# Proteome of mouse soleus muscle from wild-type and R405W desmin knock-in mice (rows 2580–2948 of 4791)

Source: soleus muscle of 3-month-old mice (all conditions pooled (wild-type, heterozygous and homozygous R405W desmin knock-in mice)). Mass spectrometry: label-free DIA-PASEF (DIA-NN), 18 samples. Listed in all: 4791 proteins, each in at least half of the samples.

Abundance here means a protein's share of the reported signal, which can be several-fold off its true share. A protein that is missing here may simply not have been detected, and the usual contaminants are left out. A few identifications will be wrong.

2580. Syntaxin-4 (Stx4) — 31 ppm
2581. Peptidyl-prolyl cis-trans isomerase FKBP2 (Fkbp2) — 31 ppm
2582. Methionine--tRNA ligase, mitochondrial (Mars2) — 31 ppm
2583. N6-Methyl-AMP deaminase (Mapda) — 31 ppm
2584. Peptidyl-prolyl cis-trans isomerase H (Ppih) — 31 ppm, seen in 17 of 18
2585. Protein arginine N-methyltransferase 7 (Prmt7) — 31 ppm
2586. Cysteine protease ATG4A (Atg4a) — 31 ppm, seen in 16 of 18
2587. Ubiquitin-like modifier-activating enzyme 6 (Uba6) — 31 ppm
2588. Probable E3 ubiquitin-protein ligase HERC4 (Herc4) — 31 ppm
2589. Golgin subfamily A member 3 (Golga3) — 31 ppm
2590. Replication protein A 70 kDa DNA-binding subunit (Rpa1) — 31 ppm
2591. Lysocardiolipin acyltransferase 1 (Lclat1) — 31 ppm
2592. NudC domain-containing protein 2 (Nudcd2) — 31 ppm
2593. Double-stranded RNA-binding protein Staufen homolog 2 (Stau2) — 31 ppm
2594. Optic atrophy 3 protein homolog (Opa3) — 31 ppm
2595. UMP-CMP kinase 2, mitochondrial (Cmpk2) — 31 ppm
2596. Formin-like protein 1 (Fmnl1/Fmnl2) — 31 ppm, seen in 17 of 18
2597. Uveal autoantigen with coiled-coil domains and ankyrin repeats (Uaca) — 31 ppm
2598. CUGBP Elav-like family member 1 (Celf1) — 30 ppm, seen in 17 of 18
2599. Charged multivesicular body protein 1B2 (Chmp1b2/Chmp1b1) — 30 ppm
2600. E3 ubiquitin-protein ligase TRIM63 (Trim63) — 30 ppm
2601. Coiled-coil domain-containing protein 127 (Ccdc127) — 30 ppm
2602. AP-3 complex subunit sigma-2 (Ap3s2) — 30 ppm
2603. Growth hormone-inducible transmembrane protein (Ghitm) — 30 ppm, seen in 17 of 18
2604. Proline-serine-threonine phosphatase-interacting protein 2 (Pstpip2) — 30 ppm
2605. Replication protein A 32 kDa subunit (Rpa2) — 30 ppm
2606. Small ribosomal subunit protein mS40 (Mrps18b) — 30 ppm, seen in 17 of 18
2607. Splicing factor 3B subunit 3 (Sf3b3) — 30 ppm
2608. Carboxypeptidase A4 (Cpa4/Cpa2) — 30 ppm, seen in 15 of 18
2609. Tyrosine-protein kinase Lyn (Lyn) — 30 ppm
2610. Protein FAM98B (Fam98b) — 30 ppm
2611. Glutathione S-transferase theta-1 (Gstt1) — 30 ppm
2612. Dihydroxyacetone phosphate acyltransferase (Gnpat) — 30 ppm
2613. Glutathione peroxidase 7 (Gpx7) — 30 ppm
2614. Methionine synthase (Mtr) — 30 ppm
2615. CUE domain-containing protein 1 (Cuedc1) — 30 ppm
2616. Transformer-2 protein homolog beta (Tra2b) — 30 ppm
2617. Interferon-activable protein 205-A (Ifi205a) — 30 ppm
2618. Activator of 90 kDa heat shock protein ATPase homolog 2 (Ahsa2) — 30 ppm
2619. Striatin (Strn) — 30 ppm
2620. Glycerol-3-phosphate acyltransferase 1, mitochondrial (Gpam) — 30 ppm
2621. Abl interactor 1 (Abi1/Abi2) — 30 ppm
2622. Pleckstrin homology-like domain family A member 3 (Phlda3) — 30 ppm
2623. THUMP domain-containing protein 1 (Thumpd1) — 30 ppm
2624. Protein C19orf12 homolog (Q8WUR0) — 30 ppm
2625. Adenine phosphoribosyltransferase (Aprt) — 30 ppm
2626. Pericentriolar material 1 protein (Pcm1) — 30 ppm
2627. 182 kDa tankyrase-1-binding protein (Tnks1bp1) — 30 ppm
2628. SNW domain-containing protein 1 (Snw1) — 30 ppm
2629. Sorting nexin-18 (Snx18) — 30 ppm
2630. Sodium channel regulatory subunit beta-1 (Scn1b) — 30 ppm
2631. Protein CREG1 (Creg1) — 30 ppm, seen in 17 of 18
2632. RNA cytosine C(5)-methyltransferase NSUN2 (Nsun2) — 30 ppm
2633. TBC1 domain family member 7 (Tbc1d7) — 30 ppm, seen in 17 of 18
2634. Leucine-rich repeat-containing protein 39 (Lrrc39) — 30 ppm
2635. Ataxin-10 (Atxn10) — 30 ppm
2636. Tubulin-specific chaperone D (Tbcd) — 30 ppm
2637. Ketosamine-3-kinase (Fn3krp) — 30 ppm
2638. Serrate RNA effector molecule homolog (Srrt) — 30 ppm
2639. Acyl-CoA-binding domain-containing protein 5 (Acbd5) — 30 ppm
2640. Sperm-associated antigen 7 (Spag7) — 30 ppm
2641. Zinc phosphodiesterase ELAC protein 2 (Elac2) — 30 ppm
2642. Transport and Golgi organization protein 1 homolog (Mia3) — 30 ppm
2643. Mannose-1-phosphate guanylyltransferase catalytic subunit beta (Gmppb) — 30 ppm
2644. ATP-binding cassette sub-family C member 9 (Abcc9) — 30 ppm
2645. Alkyldihydroxyacetonephosphate synthase, peroxisomal (Agps) — 30 ppm
2646. Sialidase-2 (Neu2) — 30 ppm
2647. Popeye domain-containing protein 2 (Popdc2) — 29 ppm
2648. NudC domain-containing protein 1 (Nudcd1) — 29 ppm
2649. Protein AMBP (Ambp) — 29 ppm, seen in 17 of 18
2650. Alpha-N-acetylgalactosaminidase (Naga) — 29 ppm
2651. WD repeat and FYVE domain-containing protein 1 (Wdfy1) — 29 ppm
2652. Stromal membrane-associated protein 2 (Smap2) — 29 ppm
2653. Prolyl hydroxylase EGLN3 (Egln3) — 29 ppm, seen in 12 of 18
2654. Retinal rod rhodopsin-sensitive cGMP 3',5'-cyclic phosphodiesterase subunit delta (Pde6d) — 29 ppm
2655. Geranylgeranyl transferase type-1 subunit beta (Pggt1b) — 29 ppm
2656. Pinin (Pnn) — 29 ppm
2657. Mannosyl-oligosaccharide glucosidase (Mogs) — 29 ppm
2658. Beta-catenin-like protein 1 (Ctnnbl1) — 29 ppm, seen in 17 of 18
2659. Elongator complex protein 3 (Elp3) — 29 ppm
2660. Protein FAM98A (Fam98a) — 29 ppm
2661. Cyclin-Q (Ccnq) — 29 ppm, seen in 12 of 18
2662. BTB/POZ domain-containing adapter for CUL3-mediated RhoA degradation protein 2 (Tnfaip1) — 29 ppm, seen in 14 of 18
2663. Pyrroline-5-carboxylate reductase 3 (Pycr3) — 29 ppm
2664. DNA-directed RNA polymerase II subunit RPB3 (Polr2c) — 29 ppm, seen in 17 of 18
2665. Regulation of nuclear pre-mRNA domain-containing protein 1B (Rprd1b) — 29 ppm
2666. UDP-N-acetylhexosamine pyrophosphorylase (Uap1) — 29 ppm
2667. Serine/threonine-protein phosphatase 2A regulatory subunit B'' subunit delta (Ppp2r3d) — 29 ppm
2668. Interleukin enhancer-binding factor 2 (Ilf2) — 29 ppm
2669. E3 UFM1-protein ligase 1 (Ufl1) — 29 ppm, seen in 17 of 18
2670. CD9 antigen (Cd9) — 29 ppm, seen in 16 of 18
2671. Trafficking protein particle complex subunit 6B (Trappc6b) — 29 ppm
2672. Vacuolar protein sorting-associated protein 52 homolog (Vps52) — 29 ppm
2673. ATPase PAAT (Paat) — 29 ppm, seen in 14 of 18
2674. Complement component C8 beta chain (C8b) — 29 ppm, seen in 15 of 18
2675. CTD nuclear envelope phosphatase 1 (Ctdnep1) — 29 ppm
2676. Junctional adhesion molecule A (F11r) — 29 ppm, seen in 17 of 18
2677. Importin subunit alpha-5 (Kpna1) — 29 ppm
2678. Small nuclear ribonucleoprotein Sm D1 (Snrpd1) — 29 ppm
2679. Beta-hexosaminidase subunit beta (Hexb) — 29 ppm, seen in 17 of 18
2680. Large ribosomal subunit protein eL34 (Rpl34) — 29 ppm
2681. Diacylglycerol kinase zeta (Dgkz) — 29 ppm
2682. GPI-linked NAD(P)(+)--arginine ADP-ribosyltransferase 1 (Art1) — 29 ppm
2683. Eukaryotic translation initiation factor 4 gamma 3 (Eif4g3) — 29 ppm
2684. Dolichyl-diphosphooligosaccharide--protein glycosyltransferase subunit DAD1 (Dad1) — 29 ppm, seen in 17 of 18
2685. DDRGK domain-containing protein 1 (Ddrgk1) — 29 ppm
2686. BSD domain-containing protein 1 (Bsdc1) — 29 ppm
2687. Importin-9 (Ipo9) — 29 ppm
2688. T-complex protein 11-like protein 2 (Tcp11l2) — 29 ppm
2689. Dr1-associated corepressor (Drap1) — 29 ppm, seen in 17 of 18
2690. Metalloreductase STEAP3 (Steap3) — 29 ppm
2691. Selenoprotein S (Selenos) — 29 ppm
2692. Putative mitochondrial transporter UCP3 (Ucp3) — 29 ppm
2693. Stromal membrane-associated protein 1 (Smap1) — 29 ppm
2694. Caspase recruitment domain-containing protein 19 (Card19) — 29 ppm
2695. ATP-binding cassette sub-family B member 10, mitochondrial (Abcb10) — 29 ppm
2696. Ubiquitin-like modifier-activating enzyme ATG7 (Atg7) — 29 ppm
2697. Ras-related protein Rab-4A (Rab4a) — 29 ppm
2698. Serine/arginine-rich splicing factor 5 (Srsf5) — 29 ppm
2699. Small ribosomal subunit protein mS35 (Mrps35) — 29 ppm
2700. 1-acylglycerol-3-phosphate O-acyltransferase ABHD5 (Abhd5) — 29 ppm, seen in 17 of 18
2701. Large ribosomal subunit protein bL12m (Mrpl12) — 29 ppm
2702. Small glutamine-rich tetratricopeptide repeat-containing protein alpha (Sgta) — 29 ppm, seen in 17 of 18
2703. Patatin-like phospholipase domain-containing protein 2 (Pnpla2) — 29 ppm
2704. Protein kinase C alpha type (Prkca/Prkcg) — 29 ppm
2705. Tyrosine-protein phosphatase non-receptor type 21 (Ptpn21) — 28 ppm, seen in 17 of 18
2706. NIF3-like protein 1 (Nif3l1) — 28 ppm
2707. 5'-deoxynucleotidase HDDC2 (Hddc2) — 28 ppm, seen in 17 of 18
2708. Thymidylate kinase (Dtymk) — 28 ppm
2709. Sorting nexin-4 (Snx4) — 28 ppm
2710. Ubiquitin carboxyl-terminal hydrolase 28 (Usp28) — 28 ppm
2711. Peptidyl-glycine alpha-amidating monooxygenase (Pam) — 28 ppm, seen in 17 of 18
2712. NAD-dependent protein lipoamidase sirtuin-4, mitochondrial (Sirt4) — 28 ppm
2713. LYR motif-containing protein 4 (Lyrm4) — 28 ppm
2714. Stomatin (Stom) — 28 ppm
2715. Solute carrier family 12 member 2 (Slc12a2) — 28 ppm
2716. BolA-like protein 2 (Bola2) — 28 ppm
2717. Retinol dehydrogenase 13 (Rdh13) — 28 ppm
2718. D-aminoacyl-tRNA deacylase 1 (Dtd1) — 28 ppm
2719. Integrin-linked kinase-associated serine/threonine phosphatase 2C (Ilkap) — 28 ppm
2720. Nonsense-mediated mRNA decay factor SMG7 (Smg7) — 28 ppm, seen in 16 of 18
2721. CD109 antigen (Cd109) — 28 ppm
2722. WD repeat domain phosphoinositide-interacting protein 1 (Wipi1) — 28 ppm
2723. Plexin domain-containing protein 2 (Plxdc2) — 28 ppm
2724. Vesicle-associated membrane protein 8 (Vamp8) — 28 ppm
2725. Intermembrane lipid transfer protein VPS13C (Vps13c) — 28 ppm
2726. Argininosuccinate synthase (Ass1) — 28 ppm
2727. UBX domain-containing protein 6 (Ubxn6) — 28 ppm
2728. BET1 homolog (Bet1) — 28 ppm
2729. Activated CDC42 kinase 1 (Tnk2) — 28 ppm, seen in 16 of 18
2730. Threonine synthase-like 2 (Thnsl2) — 28 ppm
2731. Zyxin (Zyx) — 28 ppm
2732. Cytochrome c oxidase subunit 7B, mitochondrial (Cox7b) — 28 ppm, seen in 17 of 18
2733. Transmembrane protein 143 (Tmem143) — 28 ppm
2734. Dynamin-3 (Dnm3/Dnm1) — 28 ppm
2735. AP-3 complex subunit beta-1 (Ap3b1) — 28 ppm
2736. Tudor domain-containing protein 3 (Tdrd3) — 28 ppm
2737. Phosphoserine aminotransferase (Psat1) — 28 ppm
2738. Phosphoenolpyruvate carboxykinase [GTP], mitochondrial (Pck2) — 28 ppm
2739. Programmed cell death protein 6 (Pdcd6) — 28 ppm
2740. Carboxypeptidase M (Cpm) — 28 ppm
2741. Sideroflexin-3 (Sfxn3) — 28 ppm
2742. Vacuolar protein sorting-associated protein 33A (Vps33a) — 28 ppm
2743. Regulatory-associated protein of mTOR (Rptor) — 28 ppm
2744. Trafficking protein particle complex subunit 1 (Trappc1) — 28 ppm
2745. EP300-interacting inhibitor of differentiation 2 (Eid2) — 28 ppm, seen in 12 of 18
2746. Poly [ADP-ribose] polymerase 1 (Parp1) — 28 ppm
2747. Inter-alpha-trypsin inhibitor heavy chain H1 (Itih1) — 28 ppm
2748. Alpha-mannosidase 2C1 (Man2c1) — 28 ppm
2749. Laminin subunit alpha-5 (Lama5) — 28 ppm
2750. Ribonucleoside-diphosphate reductase subunit M2 B (Rrm2b) — 28 ppm
2751. La-related protein 4 (Larp4) — 28 ppm, seen in 17 of 18
2752. Exocyst complex component 8 (Exoc8) — 28 ppm
2753. NADPH:adrenodoxin oxidoreductase, mitochondrial (Fdxr) — 28 ppm
2754. Rho guanine nucleotide exchange factor 2 (Arhgef2) — 28 ppm
2755. DIS3-like exonuclease 2 (Dis3l2) — 28 ppm
2756. V-type proton ATPase 116 kDa subunit a 1 (Atp6v0a1) — 28 ppm
2757. D-ribitol-5-phosphate cytidylyltransferase (Crppa) — 28 ppm
2758. Heme-binding protein 1 (Hebp1) — 28 ppm
2759. Optineurin (Optn) — 28 ppm
2760. Myeloid-derived growth factor (Mydgf) — 28 ppm, seen in 17 of 18
2761. Protein VAC14 homolog (Vac14) — 28 ppm
2762. Caspase-3 (Casp3) — 27 ppm
2763. Golgin subfamily A member 4 (Golga4) — 27 ppm
2764. Cytochrome c oxidase assembly factor 7 (Coa7) — 27 ppm
2765. Mitofusin-2 (Mfn2) — 27 ppm
2766. Cytosolic 5'-nucleotidase 1A (Nt5c1a) — 27 ppm
2767. SR-related and CTD-associated factor 4 (Scaf4/Scaf8) — 27 ppm, seen in 17 of 18
2768. Serine/arginine repetitive matrix protein 1 (Srrm1) — 27 ppm
2769. Coiled-coil domain-containing protein 25 (Ccdc25) — 27 ppm
2770. Splicing factor 3A subunit 3 (Sf3a3) — 27 ppm
2771. Translation initiation factor eIF2B subunit beta (Eif2b2) — 27 ppm
2772. Protein cereblon (Crbn) — 27 ppm
2773. ELKS/Rab6-interacting/CAST family member 1 (Erc1) — 27 ppm
2774. COP9 signalosome complex subunit 8 (Cops8) — 27 ppm
2775. Coactosin-like protein (Cotl1) — 27 ppm, seen in 17 of 18
2776. Epsin-3 (Epn3/Epn1) — 27 ppm, seen in 17 of 18
2777. GRIP1-associated protein 1 (Gripap1) — 27 ppm
2778. Lipoma-preferred partner homolog (Lpp) — 27 ppm
2779. EKC/KEOPS complex subunit Tp53rkb (Tp53rkb) — 27 ppm
2780. Mitochondrial adenyl nucleotide antiporter SLC25A24 (Slc25a24) — 27 ppm
2781. E3 ubiquitin-protein ligase RNF170 (Rnf170) — 27 ppm
2782. Cdc42 effector protein 4 (Cdc42ep4) — 27 ppm, seen in 17 of 18
2783. E3 ubiquitin-protein ligase RMND5A (Rmnd5a) — 27 ppm
2784. Nicotinamide/nicotinic acid mononucleotide adenylyltransferase 1 (Nmnat1) — 27 ppm, seen in 17 of 18
2785. ER membrane protein complex subunit 4 (Emc4) — 27 ppm
2786. Very low-density lipoprotein receptor (Vldlr) — 27 ppm
2787. Iron-sulfur cluster assembly 1 homolog, mitochondrial (Isca1) — 27 ppm
2788. E3 SUMO-protein ligase RanBP2 (Ranbp2) — 27 ppm
2789. Sorting nexin-27 (Snx27) — 27 ppm
2790. Disks large homolog 1 (Dlg1) — 27 ppm
2791. Protein UXT (Uxt) — 27 ppm, seen in 17 of 18
2792. HEAT repeat-containing protein 3 (Heatr3) — 27 ppm
2793. Zinc finger and BTB domain-containing protein 20 (Zbtb20) — 27 ppm
2794. Integrin alpha-6 (Itga6) — 27 ppm
2795. Peroxisomal membrane protein 11B (Pex11b) — 27 ppm, seen in 17 of 18
2796. Guanine nucleotide-binding protein subunit beta-4 (Gnb4) — 27 ppm
2797. Rho-related GTP-binding protein RhoG (Rhog) — 27 ppm
2798. Rab proteins geranylgeranyltransferase component A 1 (Chm) — 27 ppm
2799. Tether containing UBX domain for GLUT4 (Aspscr1) — 27 ppm
2800. Chondroadherin (Chad) — 27 ppm
2801. Glucose-6-phosphate 1-dehydrogenase X (G6pdx) — 27 ppm
2802. Galactose mutarotase (Galm) — 27 ppm
2803. Vesicle transport protein SEC20 (Bnip1) — 27 ppm
2804. Metastasis-associated protein MTA2 (Mta2) — 27 ppm
2805. Dual specificity protein phosphatase 18 (Dusp18) — 27 ppm, seen in 12 of 18
2806. F-box only protein 50 (Nccrp1) — 27 ppm, seen in 17 of 18
2807. Sorting nexin-8 (Snx8) — 27 ppm, seen in 13 of 18
2808. Calcyclin-binding protein (Cacybp) — 27 ppm
2809. Phenylalanine--tRNA ligase, mitochondrial (Fars2) — 27 ppm
2810. Ras-related protein Rab-9A (Rab9a) — 27 ppm
2811. Mesencephalic astrocyte-derived neurotrophic factor (Manf) — 26 ppm
2812. Splicing factor 3B subunit 6 (Sf3b6) — 26 ppm
2813. Tripeptidyl-peptidase 1 (Tpp1) — 26 ppm
2814. Probable cytosolic iron-sulfur protein assembly protein CIAO1 (Ciao1) — 26 ppm
2815. Protein THEM6 (Them6) — 26 ppm
2816. Ferredoxin-2, mitochondrial (Fdx2) — 26 ppm, seen in 17 of 18
2817. Snurportin-1 (Snupn) — 26 ppm
2818. Protein canopy homolog 3 (Cnpy3) — 26 ppm, seen in 17 of 18
2819. Glypican-4 (Gpc4) — 26 ppm, seen in 16 of 18
2820. NADH dehydrogenase [ubiquinone] 1 alpha subcomplex assembly factor 3 (Ndufaf3) — 26 ppm
2821. Far upstream element-binding protein 1 (Fubp1) — 26 ppm
2822. Dipeptidyl peptidase 9 (Dpp9) — 26 ppm
2823. Nuclear pore glycoprotein p62 (Nup62) — 26 ppm, seen in 16 of 18
2824. Ubiquitin carboxyl-terminal hydrolase 4 (Usp4) — 26 ppm
2825. 2',5'-phosphodiesterase 12 (Pde12) — 26 ppm
2826. Arpin (Arpin) — 26 ppm, seen in 17 of 18
2827. Protein phosphatase Mn(2+)-dependent 1K (Ppm1k) — 26 ppm
2828. Sacsin (Sacs) — 26 ppm
2829. Sorting nexin-9 (Snx9) — 26 ppm
2830. Carbonic anhydrase 4 (Ca4) — 26 ppm
2831. COP9 signalosome complex subunit 7b (Cops7b) — 26 ppm
2832. Cell division cycle 5-like protein (Cdc5l) — 26 ppm
2833. Eukaryotic translation elongation factor 1 epsilon-1 (Eef1e1) — 26 ppm
2834. Cytosolic phospholipase A2 epsilon (Pla2g4e) — 26 ppm, seen in 16 of 18
2835. mRNA export factor (Rae1) — 26 ppm
2836. Up-regulator of cell proliferation (Urgcp) — 26 ppm
2837. Fasciculation and elongation protein zeta-2 (Fez2) — 26 ppm
2838. Leucine-rich repeat-containing protein 57 (Lrrc57) — 26 ppm
2839. Solute carrier family 12 member 4 (Slc12a4) — 26 ppm
2840. E3 ubiquitin-protein ligase RNF14 (Rnf14) — 26 ppm
2841. Lipoyl synthase, mitochondrial (Lias) — 26 ppm
2842. RNA-binding protein 24 (Rbm24) — 26 ppm
2843. Complex I assembly factor TIMMDC1, mitochondrial (Timmdc1) — 26 ppm
2844. Glutathione S-transferase theta-3 (Gstt3) — 26 ppm
2845. Protein pelota homolog (Pelo) — 26 ppm
2846. E3 ubiquitin-protein ligase SH3RF2 (Sh3rf2) — 26 ppm, seen in 12 of 18
2847. Enolase-phosphatase E1 (Enoph1) — 26 ppm
2848. Mediator of RNA polymerase II transcription subunit 16 (Med16) — 26 ppm, seen in 15 of 18
2849. Serine/arginine-rich splicing factor 2 (Srsf2) — 26 ppm
2850. mRNA cap guanine-N(7) methyltransferase (Rnmt) — 26 ppm
2851. Serine/arginine repetitive matrix protein 2 (Srrm2) — 26 ppm
2852. Secernin-1 (Scrn1) — 26 ppm, seen in 17 of 18
2853. DNA-directed RNA polymerases I, II, and III subunit RPABC3 (Polr2h) — 26 ppm
2854. Deoxyribonuclease-1-like 1 (Dnase1l1) — 26 ppm
2855. Charged multivesicular body protein 2b (Chmp2b) — 26 ppm
2856. Acyl-coenzyme A thioesterase 1 (Acot1) — 26 ppm
2857. Frataxin, mitochondrial (Fxn) — 26 ppm, seen in 17 of 18
2858. Leucine-rich repeat-containing protein 30 (Lrrc30) — 26 ppm
2859. D-aspartate oxidase (Ddo) — 26 ppm
2860. Hydroxymethylglutaryl-CoA synthase, cytoplasmic (Hmgcs1) — 26 ppm, seen in 17 of 18
2861. NEDD8-conjugating enzyme UBE2F (Ube2f/Ube2fb) — 25 ppm, seen in 16 of 18
2862. Calcipressin-1 (Rcan1) — 25 ppm, seen in 17 of 18
2863. Beta-1-syntrophin (Sntb1) — 25 ppm
2864. Protein SEC13 homolog (Sec13) — 25 ppm
2865. Fibroblast growth factor 1 (Fgf1) — 25 ppm, seen in 17 of 18
2866. Gamma-aminobutyric acid receptor-associated protein-like 1 (Gabarapl1) — 25 ppm, seen in 17 of 18
2867. Nucleolar transcription factor 1 (Ubtf) — 25 ppm
2868. TGF-beta-activated kinase 1 and MAP3K7-binding protein 1 (Tab1) — 25 ppm, seen in 17 of 18
2869. Putative protein-lysine deacylase ABHD14B (Abhd14b) — 25 ppm
2870. E3 ubiquitin-protein ligase MARCHF7 (Marchf7) — 25 ppm, seen in 13 of 18
2871. Vesicle-associated membrane protein 1 (Vamp1) — 25 ppm
2872. Neuferricin (Cyb5d2) — 25 ppm
2873. Small nuclear ribonucleoprotein F (Snrpf) — 25 ppm
2874. Elongator complex protein 1 (Elp1) — 25 ppm
2875. Integrin alpha-V (Itgav) — 25 ppm
2876. TSC22 domain family protein 4 (Tsc22d4) — 25 ppm
2877. Protein Hikeshi (Hikeshi) — 25 ppm, seen in 16 of 18
2878. Endoplasmic reticulum lectin 1 (Erlec1) — 25 ppm
2879. Large ribosomal subunit protein mL38 (Mrpl38) — 25 ppm
2880. Large ribosomal subunit protein uL2m (Mrpl2) — 25 ppm
2881. Myogenesis-regulating glycosidase (Myorg) — 25 ppm, seen in 17 of 18
2882. GTPase-activating protein and VPS9 domain-containing protein 1 (Gapvd1) — 25 ppm
2883. Small EDRK-rich factor 2 (Serf2) — 25 ppm, seen in 16 of 18
2884. Musculoskeletal embryonic nuclear protein 1 (Mustn1) — 25 ppm
2885. 1-acyl-sn-glycerol-3-phosphate acyltransferase alpha (Agpat1) — 25 ppm
2886. Vacuolar protein sorting-associated protein 45 (Vps45) — 25 ppm
2887. 55 kDa erythrocyte membrane protein (Mpp1) — 25 ppm
2888. VIP36-like protein (Lman2l) — 25 ppm
2889. Hemicentin-2 (Hmcn2) — 25 ppm
2890. Succinate dehydrogenase assembly factor 1, mitochondrial (Sdhaf1) — 25 ppm
2891. Alpha-ketoglutarate-dependent dioxygenase FTO (Fto) — 25 ppm
2892. Calpain-7 (Capn7) — 25 ppm
2893. EGF-containing fibulin-like extracellular matrix protein 1 (Efemp1) — 25 ppm
2894. Acireductone dioxygenase (Adi1) — 25 ppm
2895. Acyl-coenzyme A thioesterase THEM4 (Them4) — 25 ppm, seen in 17 of 18
2896. Sec1 family domain-containing protein 2 (Scfd2) — 25 ppm
2897. Procollagen galactosyltransferase 1 (Colgalt1) — 25 ppm
2898. Small ribosomal subunit protein uS17m (Mrps17) — 25 ppm
2899. THO complex subunit 6 homolog (Thoc6) — 25 ppm
2900. Nucleolysin TIAR (Tial1/Tia1) — 25 ppm
2901. Glutaredoxin-2, mitochondrial (Glrx2) — 25 ppm, seen in 17 of 18
2902. Nuclear ubiquitous casein and cyclin-dependent kinase substrate 1 (Nucks1) — 25 ppm
2903. EPM2A-interacting protein 1 (Epm2aip1) — 25 ppm
2904. Coiled-coil domain-containing protein 9 (Ccdc9) — 25 ppm
2905. Sphingomyelin phosphodiesterase 2 (Smpd2) — 25 ppm
2906. Synaptogyrin-1 (Syngr1) — 25 ppm, seen in 16 of 18
2907. Phosphatidylinositol-glycan-specific phospholipase D (Gpld1) — 25 ppm
2908. Sodium/potassium-transporting ATPase subunit beta-2 (Atp1b2) — 25 ppm
2909. NF-kappa-B-repressing factor (Nkrf) — 25 ppm, seen in 10 of 18
2910. Heat shock 70 kDa protein 4L (Hspa4l) — 25 ppm
2911. Cytochrome P450 2D11 (Cyp2d11/Cyp2d26/Cyp2d10) — 25 ppm, seen in 16 of 18
2912. Guanine nucleotide-binding protein-like 1 (Gnl1) — 25 ppm
2913. Transmembrane anterior posterior transformation protein 1 (Tapt1) — 25 ppm
2914. Coatomer subunit epsilon (Cope) — 25 ppm
2915. Nck-associated protein 1 (Nckap1) — 25 ppm
2916. Protein RER1 (Rer1) — 25 ppm
2917. Transcription factor BTF3 (Btf3) — 25 ppm
2918. Endonuclease domain-containing 1 protein (Endod1) — 25 ppm
2919. Ankyrin repeat and LEM domain-containing protein 2 (Ankle2) — 25 ppm
2920. Tenascin (Tnc) — 25 ppm
2921. WD repeat domain phosphoinositide-interacting protein 3 (Wdr45b) — 25 ppm, seen in 17 of 18
2922. Peptide-N(4)-(N-acetyl-beta-glucosaminyl)asparagine amidase (Ngly1) — 25 ppm
2923. rRNA methyltransferase 2, mitochondrial (Mrm2) — 25 ppm
2924. COMM domain-containing protein 2 (Commd2) — 25 ppm, seen in 17 of 18
2925. Cation-dependent mannose-6-phosphate receptor (M6pr) — 25 ppm
2926. Nicotinate phosphoribosyltransferase (Naprt) — 25 ppm
2927. Beta-2-glycoprotein 1 (Apoh) — 25 ppm, seen in 17 of 18
2928. Serine/arginine-rich splicing factor 6 (Srsf6) — 24 ppm
2929. Latexin (Lxn) — 24 ppm, seen in 17 of 18
2930. Protein adenylyltransferase SelO, mitochondrial (Selenoo) — 24 ppm, seen in 17 of 18
2931. Ubiquitin carboxyl-terminal hydrolase MINDY-1 (Mindy1) — 24 ppm
2932. Mitochondrial import inner membrane translocase subunit Tim17-B (Timm17b) — 24 ppm
2933. Cell division cycle protein 16 homolog (Cdc16) — 24 ppm
2934. S-methyl-5'-thioadenosine phosphorylase (Mtap) — 24 ppm
2935. Small ribosomal subunit protein eS26 (Rps26) — 24 ppm, seen in 16 of 18
2936. Cytoplasmic FMR1-interacting protein 1 (Cyfip1) — 24 ppm
2937. Procollagen-lysine,2-oxoglutarate 5-dioxygenase 1 (Plod1) — 24 ppm
2938. Serine/threonine-protein kinase PAK 2 (Pak2) — 24 ppm
2939. Polypeptide N-acetylgalactosaminyltransferase 2 (Galnt2) — 24 ppm
2940. Guanine nucleotide-binding protein subunit alpha-11 (Gna11) — 24 ppm
2941. Zinc-regulated GTPase metalloprotein activator 1 (Zng1) — 24 ppm
2942. DCN1-like protein 1 (Dcun1d1) — 24 ppm, seen in 17 of 18
2943. Mitochondrial dynamics protein MID51 (Mief1) — 24 ppm
2944. START domain-containing protein 10 (Stard10) — 24 ppm
2945. Iron-sulfur cluster transfer protein NUBPL (Nubpl) — 24 ppm
2946. U4/U6 small nuclear ribonucleoprotein Prp31 (Prpf31) — 24 ppm
2947. LIM domain and actin-binding protein 1 (Lima1) — 24 ppm
2948. Focal adhesion kinase 1 (Ptk2) — 24 ppm